BRIP1 A745T versus wild-type BRIP1 interactions in etoposide-treated human MCF10A cells

Wild-type BRIP1 or a BRIP1 carrying the A745T substitution was FLAG-tagged and expressed in MCF10A human breast epithelial cells. The cells were treated with etoposide, and the two baits were purified on anti-FLAG beads to compare their partners. BRIP1 (FANCJ) is a DNA helicase that works with BRCA1 in homologous recombination and in the Fanconi anemia pathway. A745T is a missense variant studied in connection with breast cancer risk.

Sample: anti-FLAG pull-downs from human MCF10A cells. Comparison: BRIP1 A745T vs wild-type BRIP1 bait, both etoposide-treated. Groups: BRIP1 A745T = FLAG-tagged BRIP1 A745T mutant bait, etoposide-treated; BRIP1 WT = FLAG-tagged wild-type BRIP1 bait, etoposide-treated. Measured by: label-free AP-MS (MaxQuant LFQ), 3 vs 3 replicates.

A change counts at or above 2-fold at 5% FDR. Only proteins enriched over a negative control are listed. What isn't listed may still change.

Of 660 proteins tested, none was higher and 1 lower in “BRIP1 A745T” than in “BRIP1 WT”.

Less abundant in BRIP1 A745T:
Gene name	Accession	Description	Factor	Replicates agreeing	q
BRIP1	Q9BX63	Fanconi anemia group J protein	2.6x	3/3	0.009

BRIP1 itself is recovered at a lower level with the A745T variant. This more likely reflects lower expression, stability or capture of the mutant bait than a change in its partners.